**Mus musculus Rgs7bp, Regulator of G-protein signaling 7-binding protein [Q8BQP9]**

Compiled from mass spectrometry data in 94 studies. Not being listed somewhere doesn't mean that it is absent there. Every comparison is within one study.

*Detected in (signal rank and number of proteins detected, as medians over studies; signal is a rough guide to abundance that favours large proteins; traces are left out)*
- cerebral microvessels — #720 of 2300 (1 study)
- dentate gyrus — #1600 of 4700 (1 study)
- cerebral cortex — #2000 of 6600 (9 studies, middle half 1700 to 2400)
- striatum — #2100 of 6500 (5 studies, 1500 to 2700)
- nucleus accumbens — #1900 of 5400 (1 study)
- frontal cortex — #2000 of 5400 (2 studies, 1900 to 2200)
- cultured hippocampal neurons — #1900 of 4400 (1 study)
- prefrontal cortex — #2300 of 5600 (4 studies, 1700 to 3100)
- hippocampus — #2200 of 4900 (28 studies, middle half 1800 to 2600)
- brain — #2600 of 6000 (25 studies, middle half 2200 to 3500)
- cerebellum — #2700 of 6300 (4 studies, 2500 to 3000)
- corpus callosum — #2700 of 5100 (2 studies)
- spinal cord — #3200 of 5400 (2 studies, 2100 to 4300)
- cortex — #3200 of 5400 (2 studies, 1900 to 4600)
- thalamus — #4200 of 8800 (1 study)
- hypothalamus — #3700 of 6300 (3 studies, 3000 to 4300)
- hippocampal graft (Homo sapiens with Mus musculus) — #4300 of 7600 (1 study)
- hippocampal neurons — #4600 of 8000 (1 study)
- cortical neurons — #4900 of 7700 (2 studies, 4500 to 5300)
- dorsal root ganglion — #5300 of 8800 (2 studies, 5200 to 5500)
- primary neurons — #5700 of 9200 (1 study)
- subcutaneous adipose tissue — #6000 of 8700 (1 study)
- liver — #6900 of 11000 (1 study)

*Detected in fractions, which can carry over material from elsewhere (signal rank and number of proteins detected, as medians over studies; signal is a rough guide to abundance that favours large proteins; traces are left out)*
- brain, extracellular vesicles — #840 of 3700 (1 study)
- frontal cortex, synaptosomes — #750 of 2800 (1 study)
- striatum, synaptosomes — #1500 of 7800 (1 study)
- cerebral cortex, synaptosomes — #1600 of 8100 (1 study)
- hippocampus, synaptosomes — #1600 of 8100 (1 study)
- brain, membranes — #1300 of 4600 (1 study)

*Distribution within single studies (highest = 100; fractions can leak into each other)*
- brain 100, liver 29, kidney 21
- dorsal spinal cord 100, dorsal root ganglion 46, sciatic nerve 24
- frontal cortex 100, hippocampus 73, striatum 61, tectum 60, down to septum 40

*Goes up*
- 4 weeks vs 1 week of age [brain of C57BL/6J mice]: 4.9× (n=9)

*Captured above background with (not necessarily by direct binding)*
- PSD95 intrabody-TurboID vs control TurboID, AppNL-G-F mice, 1 month [biotinylated proteins captured from hippocampal CA1 pyramidal neurons of mice]: 2.4× (n=4)

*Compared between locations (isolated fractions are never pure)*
- brain capillary fraction vs whole brain lysate [Mus musculus]: 2.4× higher (n=4)
- isolated brain endothelial cells vs full brain tissue [Mus musculus]: 14× lower (n=4)
- cerebellum vs frontal cortex [Mus musculus]: 1.8× lower (n=8)
- dorsal spinal cord vs dorsal root ganglia [Mus musculus]: 2.2× higher (n=6)
- kidney vs brain [Mus musculus]: 4.8× lower (n=2)
- liver vs brain [Mus musculus]: 3.5× lower (n=2)

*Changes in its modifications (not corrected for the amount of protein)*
- S38 phosphorylation (Q8BQP9): TrkC D240A;D242A knock-in vs wild type [cortex of 4-6 week-old mice]: 1.9× lower (n=4)